Title: Detergent-soluble fraction of human CT27 trophoblast stem cells (1 to 225 of 6322)

Human trophoblast stem cells of the CT27 line were lysed in a mild NP-40 buffer, homogenized, freeze-thawed and centrifuged. The soluble supernatant was analysed by label-free DIA mass spectrometry. It is the counterpart to a chromatin-rich insoluble pellet prepared from the same lysate.

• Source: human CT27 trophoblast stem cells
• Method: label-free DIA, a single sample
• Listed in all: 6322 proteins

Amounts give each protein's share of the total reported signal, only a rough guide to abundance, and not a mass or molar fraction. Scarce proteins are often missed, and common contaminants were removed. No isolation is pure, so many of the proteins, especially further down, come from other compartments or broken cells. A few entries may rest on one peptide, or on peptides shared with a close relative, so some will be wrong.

ACTB (Actin, cytoplasmic 1): 2.7%; KRT8 (Keratin, type II cytoskeletal 8): 1.1%; NPM1 (Nucleophosmin): 1.1%; HSPA5 (Endoplasmic reticulum chaperone BiP): 1.1%; ANXA2 (Annexin A2): 0.93%; HSP90AA1 (Heat shock protein HSP 90-alpha): 0.72%; EEF1A1 (Elongation factor 1-alpha 1): 0.7%; PDIA3 (Protein disulfide-isomerase A3): 0.7%; TUBB3 (Tubulin beta-3 chain): 0.66%; LGALS1 (Galectin-1): 0.65%; PDIA6 (Protein disulfide-isomerase A6): 0.64%; HSPE1 (10 kDa heat shock protein, mitochondrial): 0.62%; HSPD1 (60 kDa heat shock protein, mitochondrial): 0.61%; ATP5F1A (ATP synthase F(1) complex subunit alpha, mitochondrial): 0.55%; RPS5 (Small ribosomal subunit protein uS7): 0.52%; GAPDH (Glyceraldehyde-3-phosphate dehydrogenase): 0.51%; HSPA9 (Stress-70 protein, mitochondrial): 0.51%; HSPA8 (Heat shock cognate 71 kDa protein): 0.47%; SLC2A3 (Solute carrier family 2, facilitated glucose transporter member 3): 0.47%; P4HB (Protein disulfide-isomerase): 0.46%; RPLP2 (Large ribosomal subunit protein P2): 0.46%; HSP90B1 (Endoplasmin): 0.45%.
EEF1A2 (Elongation factor 1-alpha 2): 0.45%; MDH2 (Malate dehydrogenase, mitochondrial): 0.44%; TPM4 (Tropomyosin alpha-4 chain): 0.43%; PPIA (Peptidyl-prolyl cis-trans isomerase A): 0.42%; TUBB6 (Tubulin beta-6 chain): 0.39%; AHNAK (Neuroblast differentiation-associated protein AHNAK): 0.39%; NCL (Nucleolin): 0.39%; KRT18 (Keratin, type I cytoskeletal 18): 0.39%; RPS27A (Ubiquitin-ribosomal protein eS31 fusion protein): 0.38%; S100A10 (Protein S100-A10): 0.37%; RPLP1 (Large ribosomal subunit protein P1): 0.36%; ATP5F1B (ATP synthase F(1) complex subunit beta, mitochondrial): 0.36%; HNRNPA1 (Heterogeneous nuclear ribonucleoprotein A1): 0.33%; SLC3A2 (Amino acid transporter heavy chain SLC3A2): 0.31%; KRT19 (Keratin, type I cytoskeletal 19): 0.3%; CTSB (Cathepsin B): 0.29%; HNRNPM (Heterogeneous nuclear ribonucleoprotein M): 0.29%; HNRNPU (Heterogeneous nuclear ribonucleoprotein U): 0.28%; H1-4 (Histone H1.4): 0.28%; C1QBP (Complement component 1 Q subcomponent-binding protein, mitochondrial): 0.28%; SLC25A5 (ADP/ATP translocase 2): 0.27%; FLNB (Filamin-B): 0.27%.
TUBB4B (Tubulin beta-4B chain): 0.26%; HNRNPC (Heterogeneous nuclear ribonucleoproteins C1/C2): 0.26%; KRT7 (Keratin, type II cytoskeletal 7): 0.26%; HNRNPA2B1 (Heterogeneous nuclear ribonucleoproteins A2/B1): 0.25%; RAB1A (Ras-related protein Rab-1A): 0.25%; EZR (Ezrin): 0.24%; CANX (Calnexin): 0.24%; PRKCSH (Glucosidase 2 subunit beta): 0.24%; PPIB (Peptidyl-prolyl cis-trans isomerase B): 0.23%; ENO1 (Alpha-enolase): 0.23%; BSG (Basigin): 0.22%; H1-5 (Histone H1.5): 0.22%; RPS28 (Small ribosomal subunit protein eS28): 0.22%; TUFM (Elongation factor Tu, mitochondrial): 0.21%; CALM1/CALM2/CALM3 (Calmodulin-1): 0.21%; HSP90AB1 (Heat shock protein HSP 90-beta): 0.21%; HNRNPK (Heterogeneous nuclear ribonucleoprotein K): 0.21%; RPL23A (Large ribosomal subunit protein uL23): 0.21%; ANXA1 (Annexin A1): 0.21%; RPSA (Small ribosomal subunit protein uS2): 0.21%; CTNNA1 (Catenin alpha-1): 0.2%; ERP29 (Endoplasmic reticulum resident protein 29): 0.2%.
CALR (Calreticulin): 0.2%; CALU (Calumenin): 0.19%; RPS18 (Small ribosomal subunit protein uS13): 0.19%; MYL6 (Myosin light polypeptide 6): 0.19%; PKM (Pyruvate kinase PKM): 0.19%; HNRNPD (Heterogeneous nuclear ribonucleoprotein D0): 0.19%; S100A6 (Protein S100-A6): 0.18%; RPS25 (Small ribosomal subunit protein eS25): 0.18%; CDH1 (Cadherin-1): 0.17%; TUBB (Tubulin beta chain): 0.17%; SRSF3 (Serine/arginine-rich splicing factor 3): 0.17%; SSR1 (Translocon-associated protein subunit alpha): 0.17%; CS (Citrate synthase, mitochondrial): 0.17%; HSD17B4 (Peroxisomal multifunctional enzyme type 2): 0.17%; RTN4 (Reticulon-4): 0.17%; ACTN4 (Alpha-actinin-4): 0.17%; TUBA4A (Tubulin alpha-4A chain): 0.17%; SLC25A3 (Solute carrier family 25 member 3): 0.16%; ATP1A1 (Sodium/potassium-transporting ATPase subunit alpha-1): 0.16%; RPL6 (Large ribosomal subunit protein eL6): 0.16%; GANAB (Neutral alpha-glucosidase AB): 0.16%; RPL7A (Large ribosomal subunit protein eL8): 0.16%.
TMEM109 (Voltage-gated monoatomic cation channel TMEM109): 0.16%; ATP5PF (ATP synthase peripheral stalk subunit F6, mitochondrial): 0.16%; COX5A (Cytochrome c oxidase subunit 5A, mitochondrial): 0.15%; PSAP (Prosaposin): 0.15%; RPL18 (Large ribosomal subunit protein eL18): 0.15%; RPS3A (Small ribosomal subunit protein eS1): 0.15%; ATP5F1D (ATP synthase F(1) complex subunit delta, mitochondrial): 0.15%; RCN1 (Reticulocalbin-1): 0.15%; SLC25A6 (ADP/ATP translocase 3): 0.15%; LRRC59 (Leucine-rich repeat-containing protein 59): 0.15%; EIF4A1 (Eukaryotic initiation factor 4A-I): 0.15%; RPL4 (Large ribosomal subunit protein uL4): 0.15%; PODXL (Podocalyxin): 0.15%; CROCC (Rootletin): 0.15%; CLDN6 (Claudin-6): 0.14%; RPS12 (Small ribosomal subunit protein eS12): 0.14%; ITGB1 (Integrin beta-1): 0.14%; TUBB2A (Tubulin beta-2A chain): 0.14%; VDAC1 (Non-selective voltage-gated ion channel VDAC1): 0.14%; RPL29 (Large ribosomal subunit protein eL29): 0.14%; PFN1 (Profilin-1): 0.14%; PDIA4 (Protein disulfide-isomerase A4): 0.14%.
EEF2 (Elongation factor 2): 0.13%; FLNA (Filamin-A): 0.13%; PABPC4 (Polyadenylate-binding protein 4): 0.13%; BCAP31 (B-cell receptor-associated protein 31): 0.13%; PHB1 (Prohibitin 1): 0.13%; SFPQ (Splicing factor, proline- and glutamine-rich): 0.13%; PGAM1 (Phosphoglycerate mutase 1): 0.13%; H2AX (Histone H2AX): 0.13%; ALDOA (Fructose-bisphosphate aldolase A): 0.13%; TMPO (Lamina-associated polypeptide 2, isoform alpha): 0.13%; ENPEP (Glutamyl aminopeptidase): 0.12%; RPL26 (Large ribosomal subunit protein uL24): 0.12%; RPS19 (Small ribosomal subunit protein eS19): 0.12%; LDHB (L-lactate dehydrogenase B chain): 0.12%; RPS2 (Small ribosomal subunit protein uS5): 0.12%; LRP2 (Low-density lipoprotein receptor-related protein 2): 0.12%; YWHAZ (14-3-3 protein zeta/delta): 0.12%; FUS (RNA-binding protein FUS): 0.12%; RAB7A (Ras-related protein Rab-7a): 0.12%; PGRMC2 (Membrane-associated progesterone receptor component 2): 0.12%; LGALS3 (Galectin-3): 0.12%; PRDX1 (Peroxiredoxin-1): 0.12%.
RPN1 (Dolichyl-diphosphooligosaccharide--protein glycosyltransferase subunit 1): 0.12%; SLC2A1 (Solute carrier family 2, facilitated glucose transporter member 1): 0.12%; YWHAE (14-3-3 protein epsilon): 0.12%; DDX21 (Nucleolar RNA helicase 2): 0.12%; ANXA5 (Annexin A5): 0.12%; DDX5 (Probable ATP-dependent RNA helicase DDX5): 0.12%; ATP5ME (ATP synthase F(0) complex subunit e, mitochondrial): 0.12%; SRSF4 (Serine/arginine-rich splicing factor 4): 0.12%; EEF1B2 (Elongation factor 1-beta): 0.12%; RPL8 (Large ribosomal subunit protein uL2): 0.11%; RPS8 (Small ribosomal subunit protein eS8): 0.11%; COX4I1 (Cytochrome c oxidase subunit 4 isoform 1, mitochondrial): 0.11%; PDHB (Pyruvate dehydrogenase E1 component subunit beta, mitochondrial): 0.11%; RPL10A (Large ribosomal subunit protein uL1): 0.11%; BASP1 (Brain acid soluble protein 1): 0.11%; RPL5 (Large ribosomal subunit protein uL18): 0.11%; CCT3 (T-complex protein 1 subunit gamma): 0.11%; F11R (Junctional adhesion molecule A): 0.11%; SLIRP (SRA stem-loop-interacting RNA-binding protein, mitochondrial): 0.11%; RPS3 (Small ribosomal subunit protein uS3): 0.11%; RPL13 (Large ribosomal subunit protein eL13): 0.11%; RHOC (Rho-related GTP-binding protein RhoC): 0.11%.
MRPL12 (Large ribosomal subunit protein bL12m): 0.11%; DLAT (Dihydrolipoyllysine-residue acetyltransferase component of pyruvate dehydrogenase complex, mitochondrial): 0.11%; HNRNPR (Heterogeneous nuclear ribonucleoprotein R): 0.11%; ATP1B3 (Sodium/potassium-transporting ATPase subunit beta-3): 0.11%; HMGB1 (High mobility group protein B1): 0.11%; DDOST (Dolichyl-diphosphooligosaccharide--protein glycosyltransferase 48 kDa subunit): 0.1%; TXNDC5 (Thioredoxin domain-containing protein 5): 0.1%; TPM1 (Tropomyosin alpha-1 chain): 0.1%; MIF (Macrophage migration inhibitory factor): 0.1%; PRDX4 (Peroxiredoxin-4): 0.1%; NONO (Non-POU domain-containing octamer-binding protein): 0.1%; LRPPRC (Leucine-rich PPR motif-containing protein, mitochondrial): 0.1%; TUT4 (Terminal uridylyltransferase 4): 0.1%; VCP (Transitional endoplasmic reticulum ATPase): 0.1%; YBX1 (Y-box-binding protein 1): 0.1%; STIP1 (Stress-induced-phosphoprotein 1): 0.099%; GRPEL1 (GrpE protein homolog 1, mitochondrial): 0.099%; TRAP1 (Heat shock protein 75 kDa, mitochondrial): 0.099%; MT-CO2 (Cytochrome c oxidase subunit 2): 0.098%; TIMM13 (Mitochondrial import inner membrane translocase subunit Tim13): 0.098%; HNRNPL (Heterogeneous nuclear ribonucleoprotein L): 0.098%; COX5B (Cytochrome c oxidase subunit 5B, mitochondrial): 0.098%.
HNRNPDL (Heterogeneous nuclear ribonucleoprotein D-like): 0.096%; ATP5PD (ATP synthase peripheral stalk subunit d, mitochondrial): 0.096%; RAB10 (Ras-related protein Rab-10): 0.096%; SUMO2 (Small ubiquitin-related modifier 2): 0.095%; PRDX3 (Thioredoxin-dependent peroxide reductase, mitochondrial): 0.094%; LAMP2 (Lysosome-associated membrane glycoprotein 2): 0.094%; KPNB1 (Importin subunit beta-1): 0.094%; RPS13 (Small ribosomal subunit protein uS15): 0.094%; SPTLC1 (Serine palmitoyltransferase 1): 0.094%; RPS20 (Small ribosomal subunit protein uS10): 0.094%; RPL7 (Large ribosomal subunit protein uL30): 0.093%; TRIM28 (Transcription intermediary factor 1-beta): 0.093%; KHDRBS1 (KH domain-containing, RNA-binding, signal transduction-associated protein 1): 0.093%; SFXN1 (Sideroflexin-1): 0.093%; TAGLN2 (Transgelin-2): 0.092%; PDLIM1 (PDZ and LIM domain protein 1): 0.092%; MSN (Moesin): 0.092%; CFL1 (Cofilin-1): 0.091%; PRDX5 (Peroxiredoxin-5, mitochondrial): 0.091%; DHX9 (ATP-dependent RNA helicase A): 0.091%; RPL36 (Large ribosomal subunit protein eL36): 0.09%; PCBP1 (Poly(rC)-binding protein 1): 0.089%.
HNRNPH1 (Heterogeneous nuclear ribonucleoprotein H): 0.089%; CTNNB1 (Catenin beta-1): 0.088%; SET (Protein SET): 0.088%; RPL31 (Large ribosomal subunit protein eL31): 0.088%; SEC61B (Protein transport protein Sec61 subunit beta): 0.088%; SPTAN1 (Spectrin alpha chain, non-erythrocytic 1): 0.088%; ACTN1 (Alpha-actinin-1): 0.087%; RPL12 (Large ribosomal subunit protein uL11): 0.087%; LDHA (L-lactate dehydrogenase A chain): 0.087%; RPL24 (Large ribosomal subunit protein eL24): 0.087%; TMED9 (Transmembrane emp24 domain-containing protein 9): 0.086%; HADHA (Trifunctional enzyme subunit alpha, mitochondrial): 0.085%; HSPA1A/HSPA1B (Heat shock 70 kDa protein 1A): 0.085%; ATP5PO (ATP synthase peripheral stalk subunit OSCP, mitochondrial): 0.085%; GOT2 (Aspartate aminotransferase, mitochondrial): 0.084%; CYCS (Cytochrome c): 0.084%; ARPC3 (Actin-related protein 2/3 complex subunit 3): 0.084%; JUP (Junction plakoglobin): 0.083%; RPS21 (Small ribosomal subunit protein eS21): 0.083%; FAU (Ubiquitin-like FUBI-ribosomal protein eS30 fusion protein): 0.082%; RRBP1 (Ribosome-binding protein 1): 0.082%; STS (Steryl-sulfatase): 0.082%.
NME1 (Nucleoside diphosphate kinase A): 0.082%; CTNNA2 (Catenin alpha-2): 0.08%; PHB2 (Prohibitin-2): 0.08%; RPL15 (Large ribosomal subunit protein eL15): 0.08%; EIF4A3 (Eukaryotic initiation factor 4A-III): 0.08%.

ER luminal chaperones and disulfide isomerases (HSPA5, PDIA3, PDIA6, P4HB, HSP90B1) and mitochondrial proteins rank high, showing that the detergent solubilized organelle contents. Annexin A2 with S100A10, and the glucose transporter SLC2A3, are prominent. Keratins 8, 18, 19 and 7 are also present. The replicates are technical repeats from a single cell line, not independent biological samples.